== I7CT57, Vitamin D-binding protein, Bos taurus ==

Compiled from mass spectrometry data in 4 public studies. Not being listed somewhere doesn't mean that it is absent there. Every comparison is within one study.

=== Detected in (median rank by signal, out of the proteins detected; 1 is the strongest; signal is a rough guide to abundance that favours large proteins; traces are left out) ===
- blood plasma [no. 18 of 260 (1 study)]
- kidney [no. 450 of 5200 (1 study)]
- arcuate nucleus [no. 1400 of 4300 (1 study)]

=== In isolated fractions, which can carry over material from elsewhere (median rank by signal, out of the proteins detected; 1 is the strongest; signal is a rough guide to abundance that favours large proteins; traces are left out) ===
- bone, guanidine HCl extract [no. 29 of 620 (1 study)]
- bone, hydroxylamine extract [no. 29 of 410 (1 study)]
- bone, hydroxylamine extract of residue [no. 26 of 290 (1 study)]